UAM3_0, UDP-arabinopyranose mutase 3, Zea mays

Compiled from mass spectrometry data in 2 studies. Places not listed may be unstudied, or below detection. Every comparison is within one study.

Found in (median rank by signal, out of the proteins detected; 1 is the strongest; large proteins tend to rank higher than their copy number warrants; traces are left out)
• callus [no. 430 of 1400 (1 study)]
• root [no. 1500 of 5200 (1 study)]
• embryo [no. 930 of 1700 (1 study)]

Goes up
• callus induced from immature embryo (one month) vs immature embryo, in callus induced in culture from immature zygotic embryos of maize Tuxpeño VS-535 vs immature zygotic embryos of maize Tuxpeño VS-535: 2.9x (n=3)